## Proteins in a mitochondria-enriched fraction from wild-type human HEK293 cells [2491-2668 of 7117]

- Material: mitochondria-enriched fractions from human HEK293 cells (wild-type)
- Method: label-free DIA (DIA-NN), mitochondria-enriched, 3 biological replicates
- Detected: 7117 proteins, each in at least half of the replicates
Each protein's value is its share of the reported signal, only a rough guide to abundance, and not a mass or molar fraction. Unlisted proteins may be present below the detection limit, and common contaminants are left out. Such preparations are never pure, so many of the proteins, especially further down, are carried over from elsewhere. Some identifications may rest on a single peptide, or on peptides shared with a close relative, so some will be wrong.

- EFR3B (Protein EFR3 homolog B); 41 ppm, annotated in: cell membrane and cytoplasm
- TTLL12 (Tubulin--tyrosine ligase-like protein 12); 41 ppm, annotated in: cytoplasm and midbody
- SPR (Sepiapterin reductase); 41 ppm, annotated in: cytoplasm
- SNX25 (Sorting nexin-25); 41 ppm, annotated in: endosome membrane
- PDE3B (cGMP-inhibited 3',5'-cyclic phosphodiesterase 3B); 41 ppm, annotated in: membrane
- RRS1 (Ribosome biogenesis regulatory protein homolog); 41 ppm, annotated in: nucleus and nucleolus
- RHEB (GTP-binding protein Rheb); 41 ppm, annotated in: endomembrane system and lysosome
- PDS5B (Sister chromatid cohesion protein PDS5 homolog B); 41 ppm, annotated in: nucleus
- DIMT1 (Dimethyladenosine transferase); 41 ppm, annotated in: nucleus and nucleoplasm
- ABR (Active breakpoint cluster region-related protein); 41 ppm, annotated in: cell projection and dendritic spine
- SYMPK (Symplekin); 41 ppm, annotated in: cytoplasm and cytoskeleton
- SEC13 (Protein SEC13 homolog); 41 ppm, annotated in: cytoplasmic vesicle and copii-coated vesicle membrane
- DTD1 (D-aminoacyl-tRNA deacylase 1); 41 ppm, annotated in: nucleus and cytoplasm
- CSK (Tyrosine-protein kinase CSK); 41 ppm, annotated in: cytoplasm and cell membrane
- SCYL1 (N-terminal kinase-like protein); 41 ppm, annotated in: cytoplasm and cytoskeleton
- RETSAT (All-trans-retinol 13,14-reductase); 41 ppm, annotated in: endoplasmic reticulum
- KIF22 (Kinesin-like protein KIF22); 41 ppm, annotated in: nucleus and cytoplasm
- PTBP3 (Polypyrimidine tract-binding protein 3); 41 ppm
- PDS5A (Sister chromatid cohesion protein PDS5 homolog A); 41 ppm, annotated in: nucleus
- AKAP12 (A-kinase anchor protein 12); 41 ppm, annotated in: cytoplasm and cell cortex
- ELAPOR2 (Endosome/lysosome-associated apoptosis and autophagy regulator family member 2); 41 ppm, annotated in: cell membrane
- AP1S2 (AP-1 complex subunit sigma-2); 41 ppm, annotated in: Golgi and cytoplasmic vesicle membrane
- EDIL3 (EGF-like repeat and discoidin I-like domain-containing protein 3); 41 ppm, annotated in: secreted
- PTPRG (Receptor-type tyrosine-protein phosphatase gamma); 41 ppm, annotated in: membrane
- CARS1 (Cysteine--tRNA ligase, cytoplasmic); 41 ppm, annotated in: cytoplasm
- DDX52 (Probable ATP-dependent RNA helicase DDX52); 41 ppm, annotated in: nucleus and nucleolus
- MTOR (Serine/threonine-protein kinase mTOR); 40 ppm, annotated in: lysosome and endoplasmic reticulum
- FMR1 (Fragile X messenger ribonucleoprotein 1); 40 ppm, annotated in: cytoplasm and cytoplasmic ribonucleoprotein granule
- EEF1E1 (Eukaryotic translation elongation factor 1 epsilon-1); 40 ppm, annotated in: cytoplasm and cytosol
- AIMP1 (Aminoacyl tRNA synthase complex-interacting multifunctional protein 1); 40 ppm, annotated in: nucleus and cytoplasm
- ULBP2 (UL16-binding protein 2); 40 ppm, annotated in: cell membrane and endoplasmic reticulum
- ISCA1 (Iron-sulfur cluster assembly 1 homolog, mitochondrial); 40 ppm, annotated in: mitochondrion
- RABL6 (Rab-like protein 6); 40 ppm, annotated in: cytoplasm and nucleus
- EXOC3 (Exocyst complex component 3); 40 ppm, annotated in: cytoplasm and perinuclear region
- B3GALNT2 (UDP-GalNAc:beta-1,3-N-acetylgalactosaminyltransferase 2); 40 ppm, annotated in: Golgi and endoplasmic reticulum
- LYZ (Lysozyme C); 40 ppm, annotated in: secreted
- DCTN1 (Dynactin subunit 1); 40 ppm, annotated in: cytoplasm and cytoskeleton
- CSNK1E (Casein kinase I isoform epsilon); 40 ppm, annotated in: cytoplasm and nucleus
- ADD2 (Beta-adducin); 40 ppm, annotated in: cytoplasm and cytoskeleton
- RSRC2 (Arginine/serine-rich coiled-coil protein 2); 40 ppm
- WDR5 (WD repeat-containing protein 5); 40 ppm, annotated in: nucleus
- BLTP1 (Bridge-like lipid transfer protein family member 1); 40 ppm, annotated in: cell membrane and endoplasmic reticulum
- PXDN (Peroxidasin homolog); 40 ppm, annotated in: secreted and extracellular space
- ARFIP2 (Arfaptin-2); 40 ppm, annotated in: Golgi
- RHBDD1 (Rhomboid-related protein 4); 40 ppm, annotated in: endoplasmic reticulum and mitochondrion
- PRKAR1A (cAMP-dependent protein kinase type I-alpha regulatory subunit); 40 ppm, annotated in: cell membrane
- TRIM25 (E3 ubiquitin/ISG15 ligase TRIM25); 40 ppm, annotated in: cytoplasm and stress granule
- CDS2 (Phosphatidate cytidylyltransferase 2); 40 ppm, annotated in: endoplasmic reticulum
- GTPBP6 (Putative GTP-binding protein 6); 40 ppm
- KRR1 (KRR1 small subunit processome component homolog); 40 ppm, annotated in: nucleus and nucleolus
- UTP14A (U3 small nucleolar RNA-associated protein 14 homolog A); 40 ppm, annotated in: nucleus and nucleolus
- POLDIP3 (Polymerase delta-interacting protein 3); 40 ppm, annotated in: nucleus and cytoplasm
- PPAT (Amidophosphoribosyltransferase); 40 ppm
- NUDT12 (NAD-capped RNA hydrolase NUDT12); 40 ppm, annotated in: cytoplasm and peroxisome
- DDX28 (Probable ATP-dependent RNA helicase DDX28); 40 ppm, annotated in: nucleus and mitochondrion
- CAMK2G (Calcium/calmodulin-dependent protein kinase type II subunit gamma); 40 ppm, annotated in: sarcoplasmic reticulum membrane
- SLC27A6 (Long-chain fatty acid transport protein 6); 40 ppm, annotated in: cell membrane and sarcolemma
- CTSB (Cathepsin B); 40 ppm, annotated in: lysosome and melanosome
- UBXN4 (UBX domain-containing protein 4); 40 ppm, annotated in: endoplasmic reticulum and nucleus
- ZDHHC5 (Palmitoyltransferase ZDHHC5); 39 ppm, annotated in: cell membrane and synapse
- PRC1 (Protein regulator of cytokinesis 1); 39 ppm, annotated in: nucleus and cytoplasm
- TRUB2 (Pseudouridylate synthase TRUB2, mitochondrial); 39 ppm, annotated in: mitochondrion
- RPL26 (Large ribosomal subunit protein uL24); 39 ppm, annotated in: cytoplasm
- GTF3C1 (General transcription factor 3C polypeptide 1); 39 ppm, annotated in: nucleus
- PTPA (Serine/threonine-protein phosphatase 2A activator); 39 ppm, annotated in: cytoplasm and nucleus
- ILKAP (Integrin-linked kinase-associated serine/threonine phosphatase 2C); 39 ppm, annotated in: cytoplasm
- TMEM161A (Transmembrane protein 161A); 39 ppm, annotated in: membrane
- DNAJC1 (DnaJ homolog subfamily C member 1); 39 ppm, annotated in: endoplasmic reticulum and nucleus
- TGOLN2 (Trans-Golgi network integral membrane protein 2); 39 ppm, annotated in: cell membrane and Golgi
- MANSC1 (MANSC domain-containing protein 1); 39 ppm, annotated in: membrane
- TM7SF3 (Transmembrane 7 superfamily member 3); 39 ppm, annotated in: cell membrane
- ENTR1 (Endosome-associated-trafficking regulator 1); 39 ppm, annotated in: cytoplasm and early endosome
- PLIN3 (Perilipin-3); 39 ppm, annotated in: lipid droplet and endosome membrane
- PSMD2 (26S proteasome non-ATPase regulatory subunit 2); 39 ppm
- ZFX (Zinc finger X-chromosomal protein); 39 ppm, annotated in: nucleus
- KDM1A (Lysine-specific histone demethylase 1A); 39 ppm, annotated in: nucleus and chromosome
- PSMD7 (26S proteasome non-ATPase regulatory subunit 7); 39 ppm
- PWP2 (Periodic tryptophan protein 2 homolog); 39 ppm, annotated in: nucleus and nucleolus
- EMB (Embigin); 39 ppm, annotated in: cell membrane and synapse
- PHF6 (PHD finger protein 6); 39 ppm, annotated in: nucleus and nucleolus
- KIN (DNA/RNA-binding protein KIN17); 39 ppm, annotated in: nucleus and cytoplasm
- STOM (Stomatin); 39 ppm, annotated in: cell membrane and cytoplasm
- C3orf33 (Protein C3orf33); 39 ppm, annotated in: membrane and secreted
- RBM5 (RNA-binding protein 5); 39 ppm, annotated in: nucleus
- RAB38 (Ras-related protein Rab-38); 39 ppm, annotated in: cell membrane and melanosome
- TP53BP1 (TP53-binding protein 1); 39 ppm, annotated in: nucleus and chromosome
- NMNAT1 (Nicotinamide/nicotinic acid mononucleotide adenylyltransferase 1); 39 ppm, annotated in: nucleus
- PIGG (GPI ethanolamine phosphate transferase 2, catalytic subunit); 39 ppm, annotated in: endoplasmic reticulum
- GRWD1 (Glutamate-rich WD repeat-containing protein 1); 39 ppm, annotated in: nucleus and nucleolus
- RFC5 (Replication factor C subunit 5); 39 ppm, annotated in: nucleus
- INCENP (Inner centromere protein); 39 ppm, annotated in: nucleus and chromosome
- EXT1 (Exostosin-1); 39 ppm, annotated in: Golgi and endoplasmic reticulum
- LLGL1 (Lethal(2) giant larvae protein homolog 1); 39 ppm, annotated in: early endosome membrane and Golgi
- CYFIP1 (Cytoplasmic FMR1-interacting protein 1); 39 ppm, annotated in: cytoplasm and perinuclear region
- EPHX4 (Epoxide hydrolase 4); 39 ppm, annotated in: membrane
- PCBD2 (Pterin-4-alpha-carbinolamine dehydratase 2); 39 ppm
- GSPT1 (Eukaryotic peptide chain release factor GTP-binding subunit ERF3A); 39 ppm
- PRR11 (Proline-rich protein 11); 39 ppm, annotated in: cytoplasm and nucleus
- GTF3C2 (General transcription factor 3C polypeptide 2); 38 ppm, annotated in: nucleus
- SEC24A (Protein transport protein Sec24A); 38 ppm, annotated in: cytoplasmic vesicle and copii-coated vesicle membrane
- PDZD8 (PDZ domain-containing protein 8); 38 ppm, annotated in: endoplasmic reticulum
- PTRHD1 (Putative peptidyl-tRNA hydrolase PTRHD1); 38 ppm
- RING1 (E3 ubiquitin-protein ligase RING1); 38 ppm, annotated in: nucleus
- LSM8 (U6 snRNA-associated Sm-like protein LSm8); 38 ppm, annotated in: nucleus
- DCAF13 (DDB1- and CUL4-associated factor 13); 38 ppm, annotated in: nucleus and nucleolus
- TSPAN6 (Tetraspanin-6); 38 ppm, annotated in: membrane
- B4GALT7 (Beta-1,4-galactosyltransferase 7); 38 ppm, annotated in: Golgi
- PRPF31 (U4/U6 small nuclear ribonucleoprotein Prp31); 38 ppm, annotated in: nucleus and cajal body
- ZNF346 (Zinc finger protein 346); 38 ppm, annotated in: nucleus and nucleolus
- SLIT2 (Slit homolog 2 protein); 38 ppm, annotated in: secreted
- ARPC5L (Actin-related protein 2/3 complex subunit 5-like protein); 38 ppm, annotated in: cytoplasm and cytoskeleton
- PDCL (Phosducin-like protein); 38 ppm, annotated in: cell projection and cilium
- IMP3 (U3 small nucleolar ribonucleoprotein protein IMP3); 38 ppm, annotated in: nucleus and nucleolus
- DAGLB (Diacylglycerol lipase-beta); 38 ppm, annotated in: cell membrane
- DPY19L1 (Protein C-mannosyl-transferase DPY19L1); 38 ppm, annotated in: endoplasmic reticulum
- SIRT6 (NAD-dependent protein deacylase sirtuin-6); 38 ppm, annotated in: nucleus and chromosome
- VPS16 (Vacuolar protein sorting-associated protein 16 homolog); 38 ppm, annotated in: late endosome membrane and lysosome
- NACA (Nascent polypeptide-associated complex subunit alpha); 38 ppm, annotated in: cytoplasm and nucleus
- PFAS (Phosphoribosylformylglycinamidine synthase); 38 ppm, annotated in: cytoplasm
- DDX41 (Probable ATP-dependent RNA helicase DDX41); 38 ppm, annotated in: nucleus and cytoplasm
- MRPS24 (Small ribosomal subunit protein uS3m); 38 ppm, annotated in: mitochondrion
- GDAP2 (Ganglioside-induced differentiation-associated protein 2); 38 ppm
- ZFPL1 (Zinc finger protein-like 1); 38 ppm, annotated in: Golgi
- MCAM (Cell surface glycoprotein MUC18); 38 ppm, annotated in: membrane
- COQ3 (Ubiquinone biosynthesis O-methyltransferase, mitochondrial); 38 ppm, annotated in: mitochondrion
- MAPK1 (Mitogen-activated protein kinase 1); 38 ppm, annotated in: cytoplasm and cytoskeleton
- SCAP (Sterol regulatory element-binding protein cleavage-activating protein); 38 ppm, annotated in: endoplasmic reticulum and Golgi
- IPO9 (Importin-9); 38 ppm, annotated in: cytoplasm and nucleus
- ABLIM1 (Actin-binding LIM protein 1); 38 ppm, annotated in: cytoplasm and cytoskeleton
- SMARCA4 (SWI/SNF-related matrix-associated actin-dependent regulator of chromatin subfamily A member 4); 38 ppm, annotated in: nucleus
- CSGALNACT2 (Chondroitin sulfate N-acetylgalactosaminyltransferase 2); 38 ppm, annotated in: Golgi
- FOXRED2 (FAD-dependent oxidoreductase domain-containing protein 2); 38 ppm, annotated in: endoplasmic reticulum
- DNM2 (Dynamin-2); 38 ppm, annotated in: cytoplasm and cytoskeleton
- NIP7 (60S ribosome subunit biogenesis protein NIP7 homolog); 38 ppm, annotated in: nucleus and nucleolus
- PSMD9 (26S proteasome non-ATPase regulatory subunit 9); 38 ppm
- TPM2 (Tropomyosin beta chain); 38 ppm, annotated in: cytoplasm and cytoskeleton
- DYNC1LI2 (Cytoplasmic dynein 1 light intermediate chain 2); 38 ppm, annotated in: cytoplasm and cytoskeleton
- CHAF1A (Chromatin assembly factor 1 subunit A); 38 ppm, annotated in: nucleus
- AARS1 (Alanine--tRNA ligase, cytoplasmic); 38 ppm, annotated in: cytoplasm and nucleus
- LIPA (Lysosomal acid lipase/cholesteryl ester hydrolase); 38 ppm, annotated in: lysosome
- TRMT2A (tRNA (uracil-5-)-methyltransferase homolog A); 37 ppm, annotated in: cytoplasm and cytosol
- LLPH (Protein LLP homolog); 37 ppm, annotated in: nucleus and nucleolus
- CAST (Calpastatin); 37 ppm
- MTFR2 (Mitochondrial fission regulator 2); 37 ppm, annotated in: mitochondrion
- DDX56 (Probable ATP-dependent RNA helicase DDX56); 37 ppm, annotated in: nucleus and nucleolus
- CCDC50 (Coiled-coil domain-containing protein 50); 37 ppm, annotated in: cytoplasm
- C8orf82 (UPF0598 protein C8orf82); 37 ppm
- BST2 (Bone marrow stromal antigen 2); 37 ppm, annotated in: Golgi and cell membrane
- GNG7 (Guanine nucleotide-binding protein G(I)/G(S)/G(O) subunit gamma-7); 37 ppm, annotated in: cell membrane
- CUSTOS (Protein CUSTOS); 37 ppm, annotated in: nucleus
- LAS1L (Ribosomal biogenesis protein LAS1L); 37 ppm, annotated in: nucleus and nucleolus
- FARP1 (FERM, ARHGEF and pleckstrin domain-containing protein 1); 37 ppm, annotated in: cell membrane and synapse
- ANAPC7 (Anaphase-promoting complex subunit 7); 37 ppm, annotated in: cytoplasm and cytoskeleton
- CTBP1 (C-terminal-binding protein 1); 37 ppm, annotated in: cytoplasm and nucleus
- MOSPD2 (Motile sperm domain-containing protein 2); 37 ppm, annotated in: endoplasmic reticulum
- PIP4P1 (Type 1 phosphatidylinositol 4,5-bisphosphate 4-phosphatase); 37 ppm, annotated in: late endosome membrane and lysosome
- SRPK1 (SRSF protein kinase 1); 37 ppm, annotated in: cytoplasm and nucleus
- EDC3 (Enhancer of mRNA-decapping protein 3); 37 ppm, annotated in: cytoplasm and p-body
- KPNA4 (Importin subunit alpha-3); 37 ppm, annotated in: cytoplasm and nucleus
- CHD1L (Chromodomain-helicase-DNA-binding protein 1-like); 37 ppm, annotated in: nucleus and chromosome
- MTARC2 (Mitochondrial amidoxime reducing component 2); 37 ppm, annotated in: mitochondrion and peroxisome
- PRKCB (Protein kinase C beta type); 37 ppm, annotated in: cytoplasm and nucleus
- GOLGA4 (Golgin subfamily A member 4); 37 ppm, annotated in: cytoplasm and Golgi
- SPTLC1 (Serine palmitoyltransferase 1); 37 ppm, annotated in: endoplasmic reticulum
- UGT8 (2-hydroxyacylsphingosine 1-beta-galactosyltransferase); 37 ppm, annotated in: membrane and endoplasmic reticulum
- TNFRSF10A (Tumor necrosis factor receptor superfamily member 10A); 37 ppm, annotated in: cell membrane and membrane raft
- SMCHD1 (Structural maintenance of chromosomes flexible hinge domain-containing protein 1); 37 ppm, annotated in: chromosome
- POLR2B (DNA-directed RNA polymerase II subunit RPB2); 37 ppm, annotated in: nucleus
- GRHPR (Glyoxylate reductase/hydroxypyruvate reductase); 37 ppm
- CYB5B (Cytochrome b5 type B); 37 ppm, annotated in: mitochondrion
- RALY (RNA-binding protein Raly); 37 ppm, annotated in: nucleus
- RAB4B (Ras-related protein Rab-4B); 37 ppm, annotated in: cell membrane and early endosome membrane
- FBLN1 (Fibulin-1); 37 ppm, annotated in: secreted and extracellular space
- NUP58 (Nucleoporin p58/p45); 37 ppm, annotated in: nucleus and nuclear pore complex
- TXNDC15 (Thioredoxin domain-containing protein 15); 37 ppm, annotated in: cell projection and cilium membrane
- MAD2L1 (Mitotic spindle assembly checkpoint protein MAD2A); 37 ppm, annotated in: nucleus and chromosome
- STAG2 (Cohesin subunit SA-2); 37 ppm, annotated in: nucleus and chromosome
- CSNK2A2 (Casein kinase II subunit alpha'); 37 ppm, annotated in: nucleus and cytoplasm